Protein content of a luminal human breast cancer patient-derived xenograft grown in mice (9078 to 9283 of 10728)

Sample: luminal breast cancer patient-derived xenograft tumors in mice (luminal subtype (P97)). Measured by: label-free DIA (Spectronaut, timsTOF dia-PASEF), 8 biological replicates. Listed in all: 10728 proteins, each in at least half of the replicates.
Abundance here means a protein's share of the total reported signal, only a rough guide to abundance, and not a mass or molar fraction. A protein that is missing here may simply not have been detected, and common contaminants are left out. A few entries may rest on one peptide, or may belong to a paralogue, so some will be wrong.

- Mad1l1 Mitotic spindle assembly checkpoint protein MAD1 [Q9WTX8] from Mus musculus: 2.2 ppm
- LMBRD1 Lysosomal cobalamin transport escort protein LMBD1 [Q9NUN5] from Homo sapiens: 2.2 ppm
- ZNF644 Zinc finger protein 644 [Q9H582] from Homo sapiens: 2.2 ppm
- Pde2a cGMP-dependent 3',5'-cyclic phosphodiesterase [Q922S4] from Mus musculus: 2.2 ppm
- Armc10 Armadillo repeat-containing protein 10 [Q9D0L7] from Mus musculus: 2.2 ppm
- Ddx42 ATP-dependent RNA helicase DDX42 [Q810A7] from Mus musculus: 2.2 ppm
- NSUN3 tRNA (cytosine(34)-C(5))-methyltransferase, mitochondrial [Q9H649] from Homo sapiens: 2.2 ppm
- Sec23b Protein transport protein Sec23B [Q9D662] from Mus musculus: 2.2 ppm
- Ddx18 ATP-dependent RNA helicase DDX18 [Q8K363] from Mus musculus: 2.2 ppm
- Phldb1 Pleckstrin homology-like domain family B member 1 [Q6PDH0] from Mus musculus: 2.2 ppm
- PDZK1 Na(+)/H(+) exchange regulatory cofactor NHE-RF3 [Q5T2W1] from Homo sapiens: 2.2 ppm
- SP6 Transcription factor Sp6 [Q3SY56] from Homo sapiens: 2.2 ppm
- MARVELD2 MARVEL domain-containing protein 2 [Q8N4S9] from Homo sapiens: 2.2 ppm
- ACSL5 Long-chain-fatty-acid--CoA ligase 5 [Q9ULC5] from Homo sapiens: 2.2 ppm
- Acadsb Short/branched chain specific acyl-CoA dehydrogenase, mitochondrial [Q9DBL1] from Mus musculus: 2.2 ppm
- PCGF6 Polycomb group RING finger protein 6 [Q9BYE7] from Homo sapiens: 2.1 ppm
- CENPQ Centromere protein Q [Q7L2Z9] from Homo sapiens: 2.1 ppm
- Ccdc43 Coiled-coil domain-containing protein 43 [Q9CR29] from Mus musculus: 2.1 ppm
- Toe1 Target of EGR1 protein 1 [Q9D2E2] from Mus musculus: 2.1 ppm
- ITM2B Integral membrane protein 2B [Q9Y287] from Homo sapiens: 2.1 ppm
- MED31 Mediator of RNA polymerase II transcription subunit 31 [Q9Y3C7] from Homo sapiens: 2.1 ppm
- MLLT11 Protein AF1q [Q13015] from Homo sapiens: 2.1 ppm
- RNF216 E3 ubiquitin-protein ligase RNF216 [Q9NWF9] from Homo sapiens: 2.1 ppm
- Gorab RAB6-interacting golgin [Q8BRM2] from Mus musculus: 2.1 ppm
- LRR1 Leucine-rich repeat protein 1 [Q96L50] from Homo sapiens: 2.1 ppm
- Crnkl1 Crooked neck-like protein 1 [P63154] from Mus musculus: 2.1 ppm
- Mthfd2l Bifunctional methylenetetrahydrofolate dehydrogenase/cyclohydrolase 2, mitochondrial [D3YZG8] from Mus musculus: 2.1 ppm
- HMGN4 High mobility group nucleosome-binding domain-containing protein 4 [O00479] from Homo sapiens: 2.1 ppm
- Vps35l VPS35 endosomal protein-sorting factor-like [Q8BWQ6] from Mus musculus: 2.1 ppm
- SUN2 SUN domain-containing protein 2 [Q9UH99] from Homo sapiens: 2.1 ppm
- SSH2 Protein phosphatase Slingshot homolog 2 [Q76I76] from Homo sapiens: 2.1 ppm
- Yap1 Transcriptional coactivator YAP1 [P46938] from Mus musculus: 2.1 ppm
- PAG1 Phosphoprotein associated with glycosphingolipid-enriched microdomains 1 [Q9NWQ8] from Homo sapiens: 2.1 ppm
- TTC33 Tetratricopeptide repeat protein 33 [Q6PID6] from Homo sapiens: 2.1 ppm
- LARGE2 Xylosyl- and glucuronyltransferase LARGE2 [Q8N3Y3] from Homo sapiens: 2.1 ppm
- NEPRO Nucleolus and neural progenitor protein [Q6NW34] from Homo sapiens: 2.1 ppm
- Bag6 Large proline-rich protein BAG6 [Q9Z1R2] from Mus musculus: 2.1 ppm
- Cav2 Caveolin-2 [Q9WVC3] from Mus musculus: 2.1 ppm
- SRRD SRR1-like protein [Q9UH36] from Homo sapiens: 2.1 ppm
- Mxra8 Matrix remodeling-associated protein 8 [Q9DBV4] from Mus musculus: 2.1 ppm
- CFAP184 Cilia- and flagella-associated protein 184 [Q2M329] from Homo sapiens: 2.1 ppm
- KIF18A Kinesin-like protein KIF18A [Q8NI77] from Homo sapiens: 2.1 ppm
- UTP23 rRNA-processing protein UTP23 homolog [Q9BRU9] from Homo sapiens: 2.1 ppm
- Mpdu1 Mannose-P-dolichol utilization defect 1 protein [Q9R0Q9] from Mus musculus: 2.1 ppm
- CDCA2 Cell division cycle-associated protein 2 [Q69YH5] from Homo sapiens: 2.1 ppm
- SCMH1 Polycomb protein SCMH1 [Q96GD3] from Homo sapiens: 2.1 ppm
- Coq8b Atypical kinase COQ8B, mitochondrial [Q566J8] from Mus musculus: 2.1 ppm
- Nol7 U3 small nucleolar RNA-associated protein NOL7 [Q9D7Z3] from Mus musculus: 2.1 ppm
- ATF6 Cyclic AMP-dependent transcription factor ATF-6 alpha [P18850] from Homo sapiens: 2.1 ppm
- DCAF4 DDB1- and CUL4-associated factor 4 [Q8WV16] from Homo sapiens: 2.1 ppm
- GTF2A2 Transcription initiation factor IIA subunit 2 [P52657] from Homo sapiens: 2.1 ppm
- KNL1 Outer kinetochore KNL1 complex subunit KNL1 [Q8NG31] from Homo sapiens: 2.1 ppm
- PI4KAP2 Putative phosphatidylinositol 4-kinase alpha-like protein P2 [A4QPH2] from Homo sapiens: 2.1 ppm
- BICD1 Protein bicaudal D homolog 1 [Q96G01] from Homo sapiens: 2.1 ppm
- TSPAN9 Tetraspanin-9 [O75954] from Homo sapiens: 2.1 ppm
- ANKRD39 Ankyrin repeat domain-containing protein 39 [Q53RE8] from Homo sapiens: 2.1 ppm
- Rpa2 Replication protein A 32 kDa subunit [Q62193] from Mus musculus: 2.1 ppm
- ABCD4 Lysosomal cobalamin transporter ABCD4 [O14678] from Homo sapiens: 2.1 ppm
- WDCP WD repeat and coiled-coil-containing protein [Q9H6R7] from Homo sapiens: 2.1 ppm
- Shank2 SH3 and multiple ankyrin repeat domains protein 2 [Q80Z38] from Mus musculus: 2.1 ppm
- Apaf1 Apoptotic protease-activating factor 1 [O88879] from Mus musculus: 2.1 ppm
- ZNF444 Zinc finger protein 444 [Q8N0Y2] from Homo sapiens: 2.1 ppm
- Nsd3 Histone-lysine N-methyltransferase NSD3 [Q6P2L6] from Mus musculus: 2.1 ppm
- Cops7a COP9 signalosome complex subunit 7a [Q9CZ04] from Mus musculus: 2.1 ppm
- L3MBTL2 Lethal(3)malignant brain tumor-like protein 2 [Q969R5] from Homo sapiens: 2.1 ppm
- TTC12 Tetratricopeptide repeat protein 12 [Q9H892] from Homo sapiens: 2.1 ppm
- SELENOW Selenoprotein W [P63302] from Homo sapiens: 2.1 ppm
- Ccl8 C-C motif chemokine 8 [Q9Z121] from Mus musculus: 2.1 ppm
- DDX39B Spliceosome RNA helicase DDX39B [Q13838] from Homo sapiens: 2.1 ppm
- C6orf47 Uncharacterized protein C6orf47 [O95873] from Homo sapiens: 2.1 ppm
- Dhrs4 Dehydrogenase/reductase SDR family member 4 [Q99LB2] from Mus musculus: 2.1 ppm
- PIAS4 E3 SUMO-protein ligase PIAS4 [Q8N2W9] from Homo sapiens: 2.1 ppm
- Hspb8 Heat shock protein beta-8 [Q9JK92] from Mus musculus: 2.1 ppm
- RBFA Putative ribosome-binding factor A, mitochondrial [Q8N0V3] from Homo sapiens: 2.1 ppm
- CCDC88A Girdin [Q3V6T2] from Homo sapiens: 2.1 ppm
- CFAP97 Cilia- and flagella-associated protein 97 [Q9P2B7] from Homo sapiens: 2.1 ppm
- Xpot Exportin-T [Q9CRT8] from Mus musculus: 2.1 ppm
- Ssrp1 FACT complex subunit SSRP1 [Q08943] from Mus musculus: 2.1 ppm
- Ggact Gamma-glutamylaminecyclotransferase [Q923B0] from Mus musculus: 2.1 ppm
- APC Adenomatous polyposis coli protein [P25054] from Homo sapiens: 2.1 ppm
- FBXO2 F-box only protein 2 [Q9UK22] from Homo sapiens: 2.1 ppm
- TMEM87B Transmembrane protein 87B [Q96K49] from Homo sapiens: 2.1 ppm
- MTERF4 Transcription termination factor 4, mitochondrial [Q7Z6M4] from Homo sapiens: 2.1 ppm
- KREMEN2 Kremen protein 2 [Q8NCW0] from Homo sapiens: 2.1 ppm
- MBD1 Methyl-CpG-binding domain protein 1 [Q9UIS9] from Homo sapiens: 2.1 ppm
- Arhgap27 Rho GTPase-activating protein 27 [A2AB59] from Mus musculus: 2.1 ppm
- TDRKH Tudor and KH domain-containing protein [Q9Y2W6] from Homo sapiens: 2.1 ppm
- Akt1 RAC-alpha serine/threonine-protein kinase [P31750] from Mus musculus: 2.1 ppm
- PTPRS Receptor-type tyrosine-protein phosphatase S [Q13332] from Homo sapiens: 2.1 ppm
- Wrap73 WD repeat-containing protein WRAP73 [Q9JM98] from Mus musculus: 2.1 ppm
- ZC3H10 Zinc finger CCCH domain-containing protein 10 [Q96K80] from Homo sapiens: 2.1 ppm
- ZNF358 Zinc finger protein 358 [Q9NW07] from Homo sapiens: 2.1 ppm
- Unc45a Protein unc-45 homolog A [Q99KD5] from Mus musculus: 2.1 ppm
- Cd2bp2 CD2 antigen cytoplasmic tail-binding protein 2 [Q9CWK3] from Mus musculus: 2.1 ppm
- AP5M1 AP-5 complex subunit mu-1 [Q9H0R1] from Homo sapiens: 2 ppm
- TMEM30B Cell cycle control protein 50B [Q3MIR4] from Homo sapiens: 2 ppm
- SERPINB9 Serpin B9 [P50453] from Homo sapiens: 2 ppm
- EIF2AK3 Eukaryotic translation initiation factor 2-alpha kinase 3 [Q9NZJ5] from Homo sapiens: 2 ppm
- KYAT1 Kynurenine--oxoglutarate transaminase 1 [Q16773] from Homo sapiens: 2 ppm
- KLHL26 Kelch-like protein 26 [Q53HC5] from Homo sapiens: 2 ppm
- Prpsap2 Phosphoribosyl pyrophosphate synthase-associated protein 2 [Q8R574] from Mus musculus: 2 ppm
- Vps53 Vacuolar protein sorting-associated protein 53 homolog [Q8CCB4] from Mus musculus: 2 ppm
- Strn Striatin [O55106] from Mus musculus: 2 ppm
- Mrps30 Large ribosomal subunit protein mL65 [Q9D0G0] from Mus musculus: 2 ppm
- GGACT Gamma-glutamylaminecyclotransferase [Q9BVM4] from Homo sapiens: 2 ppm
- Hdhd5 Haloacid dehalogenase-like hydrolase domain-containing 5 [Q91WM2] from Mus musculus: 2 ppm
- ARL13B ADP-ribosylation factor-like protein 13B [Q3SXY8] from Homo sapiens: 2 ppm
- Ddx19a ATP-dependent RNA helicase DDX19A [Q61655] from Mus musculus: 2 ppm
- Tmtc3 Protein O-mannosyl-transferase TMTC3 [Q8BRH0] from Mus musculus: 2 ppm
- Oaf Out at first protein homolog [Q8QZR4] from Mus musculus: 2 ppm
- PRR5 Proline-rich protein 5 [P85299] from Homo sapiens: 2 ppm
- Mpi Mannose-6-phosphate isomerase [Q924M7] from Mus musculus: 2 ppm
- Cbl E3 ubiquitin-protein ligase CBL [P22682] from Mus musculus: 2 ppm
- Tbc1d22a TBC1 domain family member 22A [Q8R5A6] from Mus musculus: 2 ppm
- Aldh3b2/Aldh3b3/Aldh3b1 Aldehyde dehydrogenase family 3 member B2 [E9Q3E1] from Mus musculus: 2 ppm
- Trpm4 Transient receptor potential cation channel subfamily M member 4 [Q7TN37] from Mus musculus: 2 ppm
- MAML1 Mastermind-like protein 1 [Q92585] from Homo sapiens: 2 ppm
- Cog2 Conserved oligomeric Golgi complex subunit 2 [Q921L5] from Mus musculus: 2 ppm
- Ahsp Alpha-hemoglobin-stabilizing protein [Q9CY02] from Mus musculus: 2 ppm
- PLD2 Phospholipase D2 [O14939] from Homo sapiens: 2 ppm
- GNG7 Guanine nucleotide-binding protein G(I)/G(S)/G(O) subunit gamma-7 [O60262] from Homo sapiens: 2 ppm
- Nhsl2 NHS-like protein 2 [B1AXH1] from Mus musculus: 2 ppm
- Usp9x Ubiquitin carboxyl-terminal hydrolase 9X [P70398] from Mus musculus: 2 ppm
- Nek7 Serine/threonine-protein kinase Nek7 [Q9ES74] from Mus musculus: 2 ppm
- Rnasel 2-5A-dependent ribonuclease [Q05921] from Mus musculus: 2 ppm
- TRIM41 E3 ubiquitin-protein ligase TRIM41 [Q8WV44] from Homo sapiens: 2 ppm
- ZNF440 Zinc finger protein 440 [Q8IYI8] from Homo sapiens: 2 ppm
- SLX4IP Protein SLX4IP [Q5VYV7] from Homo sapiens: 2 ppm
- Gnpda2 Glucosamine-6-phosphate deaminase 2 [Q9CRC9] from Mus musculus: 2 ppm
- RPUSD4 Pseudouridylate synthase RPUSD4, mitochondrial [Q96CM3] from Homo sapiens: 2 ppm
- Lyrm4 LYR motif-containing protein 4 [Q8K215] from Mus musculus: 2 ppm
- ARID4A AT-rich interactive domain-containing protein 4A [P29374] from Homo sapiens: 2 ppm
- TFDP2 Transcription factor Dp-2 [Q14188] from Homo sapiens: 2 ppm
- Ankrd13a Ankyrin repeat domain-containing protein 13A [Q80UP5] from Mus musculus: 2 ppm
- OSCP1 Protein OSCP1 [Q8WVF1] from Homo sapiens: 2 ppm
- EVI5 Ecotropic viral integration site 5 protein homolog [O60447] from Homo sapiens: 2 ppm
- IGSF8 Immunoglobulin superfamily member 8 [Q969P0] from Homo sapiens: 2 ppm
- CDKN2C Cyclin-dependent kinase 4 inhibitor C [P42773] from Homo sapiens: 2 ppm
- CENPU Centromere protein U [Q71F23] from Homo sapiens: 2 ppm
- Wdr44 WD repeat-containing protein 44 [Q6NVE8] from Mus musculus: 2 ppm
- CENPI Centromere protein I [Q92674] from Homo sapiens: 2 ppm
- Gpc4 Glypican-4 [P51655] from Mus musculus: 2 ppm
- SUCO SUN domain-containing ossification factor [Q9UBS9] from Homo sapiens: 2 ppm
- GPN2 GPN-loop GTPase 2 [Q9H9Y4] from Homo sapiens: 2 ppm
- EPB41L4A Band 4.1-like protein 4A [Q9HCS5] from Homo sapiens: 2 ppm
- CASKIN2 Caskin-2 [Q8WXE0] from Homo sapiens: 2 ppm
- Isyna1 Inositol-3-phosphate synthase 1 [Q9JHU9] from Mus musculus: 2 ppm
- Q6ZSR6 Putative uncharacterized protein FLJ45256 from Homo sapiens: 2 ppm
- UQCC4 Ubiquinol-cytochrome c reductase complex assembly factor 4 [Q4G0I0] from Homo sapiens: 2 ppm
- Aim2 Interferon-inducible protein AIM2 [Q91VJ1] from Mus musculus: 2 ppm
- Serpina1a Alpha-1-antitrypsin 1-1 [P07758] from Mus musculus: 2 ppm
- Ndufb7 NADH dehydrogenase [ubiquinone] 1 beta subcomplex subunit 7 [Q9CR61] from Mus musculus: 2 ppm
- ANOS1 Anosmin-1 [P23352] from Homo sapiens: 1.9 ppm
- Adnp Activity-dependent neuroprotector homeobox protein [Q9Z103] from Mus musculus: 1.9 ppm
- CAPN15 Calpain-15 [O75808] from Homo sapiens: 1.9 ppm
- Pacs2 Phosphofurin acidic cluster sorting protein 2 [Q3V3Q7] from Mus musculus: 1.9 ppm
- CDKN1C Cyclin-dependent kinase inhibitor 1C [P49918] from Homo sapiens: 1.9 ppm
- VMAC Vimentin-type intermediate filament-associated coiled-coil protein [Q2NL98] from Homo sapiens: 1.9 ppm
- Gys1 Glycogen [starch] synthase, muscle [Q9Z1E4] from Mus musculus: 1.9 ppm
- Sash1 SAM and SH3 domain-containing protein 1 [P59808] from Mus musculus: 1.9 ppm
- RBM4B RNA-binding protein 4B [Q9BQ04] from Homo sapiens: 1.9 ppm
- ZNF239 Zinc finger protein 239 [Q16600] from Homo sapiens: 1.9 ppm
- Islr Immunoglobulin superfamily containing leucine-rich repeat protein [Q6GU68] from Mus musculus: 1.9 ppm
- Yipf5 Protein YIPF5 [Q9EQQ2] from Mus musculus: 1.9 ppm
- CNKSR1 Connector enhancer of kinase suppressor of ras 1 [Q969H4] from Homo sapiens: 1.9 ppm
- Znf830 Zinc finger protein 830 [Q8R1N0] from Mus musculus: 1.9 ppm
- SPIDR DNA repair-scaffolding protein [Q14159] from Homo sapiens: 1.9 ppm
- Cdk11b Cyclin-dependent kinase 11B [P24788] from Mus musculus: 1.9 ppm
- Cdk5rap3 CDK5 regulatory subunit-associated protein 3 [Q99LM2] from Mus musculus: 1.9 ppm
- HOMER2 Homer protein homolog 2 [Q9NSB8] from Homo sapiens: 1.9 ppm
- Eml1 Echinoderm microtubule-associated protein-like 1 [Q05BC3] from Mus musculus: 1.9 ppm
- ATP11C Phospholipid-transporting ATPase IG [Q8NB49] from Homo sapiens: 1.9 ppm
- MRPL32 Large ribosomal subunit protein bL32m [Q9BYC8] from Homo sapiens: 1.9 ppm
- Dlg5 Disks large homolog 5 [E9Q9R9] from Mus musculus: 1.9 ppm
- Pfdn1 Prefoldin subunit 1 [Q9CWM4] from Mus musculus: 1.9 ppm
- Xaf1 XIAP-associated factor 1 [Q5NBU8] from Mus musculus: 1.9 ppm
- Sil1 Nucleotide exchange factor SIL1 [Q9EPK6] from Mus musculus: 1.9 ppm
- Stub1 E3 ubiquitin-protein ligase CHIP [Q9WUD1] from Mus musculus: 1.9 ppm
- MTRF1 Peptide chain release factor 1, mitochondrial [O75570] from Homo sapiens: 1.9 ppm
- ZNF639 Zinc finger protein 639 [Q9UID6] from Homo sapiens: 1.9 ppm
- FNDC3B Fibronectin type III domain-containing protein 3B [Q53EP0] from Homo sapiens: 1.9 ppm
- Podxl Podocalyxin [Q9R0M4] from Mus musculus: 1.9 ppm
- FRA10AC1 Protein FRA10AC1 [Q70Z53] from Homo sapiens: 1.9 ppm
- NCAM1 Neural cell adhesion molecule 1 [P13591] from Homo sapiens: 1.9 ppm
- Timm29 Mitochondrial import inner membrane translocase subunit Tim29 [Q8BGX2] from Mus musculus: 1.9 ppm
- POMGNT1 Protein O-linked-mannose beta-1,2-N-acetylglucosaminyltransferase 1 [Q8WZA1] from Homo sapiens: 1.9 ppm
- KCTD18 BTB/POZ domain-containing protein KCTD18 [Q6PI47] from Homo sapiens: 1.9 ppm
- EPB41L4B Band 4.1-like protein 4B [Q9H329] from Homo sapiens: 1.9 ppm
- Rfc1 Replication factor C subunit 1 [P35601] from Mus musculus: 1.9 ppm
- OPHN1 Oligophrenin-1 [O60890] from Homo sapiens: 1.9 ppm
- Ctnnbl1 Beta-catenin-like protein 1 [Q9CWL8] from Mus musculus: 1.9 ppm
- MAST3 Microtubule-associated serine/threonine-protein kinase 3 [O60307] from Homo sapiens: 1.9 ppm
- CNIH4 Protein cornichon homolog 4 [Q9P003] from Homo sapiens: 1.9 ppm
- Fkbp14 Peptidyl-prolyl cis-trans isomerase FKBP14 [P59024] from Mus musculus: 1.9 ppm
- Dhx36 ATP-dependent DNA/RNA helicase DHX36 [Q8VHK9] from Mus musculus: 1.9 ppm
- Mex3d RNA-binding protein MEX3D [Q3UE17] from Mus musculus: 1.9 ppm
- Xpo1 Exportin-1 [Q6P5F9] from Mus musculus: 1.9 ppm
- Dtymk Thymidylate kinase [P97930] from Mus musculus: 1.9 ppm
- Cradd Death domain-containing protein CRADD [O88843] from Mus musculus: 1.9 ppm
- Txlna Alpha-taxilin [Q6PAM1] from Mus musculus: 1.9 ppm
- Ap1g2 AP-1 complex subunit gamma-like 2 [O88512] from Mus musculus: 1.9 ppm
- ZC3H12A Endoribonuclease ZC3H12A [Q5D1E8] from Homo sapiens: 1.9 ppm
- Tacc3 Transforming acidic coiled-coil-containing protein 3 [Q9JJ11] from Mus musculus: 1.9 ppm
- Trappc3 Trafficking protein particle complex subunit 3 [O55013] from Mus musculus: 1.9 ppm
- App Amyloid-beta precursor protein [P12023] from Mus musculus: 1.9 ppm
- SH3KBP1 SH3 domain-containing kinase-binding protein 1 [Q96B97] from Homo sapiens: 1.9 ppm